== PP_0106 (Cytochrome c oxidase, subunit III) in Pseudomonas putida ==

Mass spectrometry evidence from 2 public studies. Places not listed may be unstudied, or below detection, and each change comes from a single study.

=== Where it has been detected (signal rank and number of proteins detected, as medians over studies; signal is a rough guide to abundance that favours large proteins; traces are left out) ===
cultured cells [no. 2600 of 3700 (1 study)]

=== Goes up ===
1 g/L isoprenol vs glucose, in Pseudomonas putida KT2440 wild-type cells carrying plasmid pTE518: quantified only in 1 g/L isoprenol (n=2)
2 g/L isoprenol vs glucose, in Pseudomonas putida KT2440 wild-type cells carrying plasmid pTE518: quantified only in 2 g/L isoprenol (n=2)
50 uM PQQ vs DMSO, start-phase culture, in Pseudomonas putida KT2440 cells: 1.9x (n=4)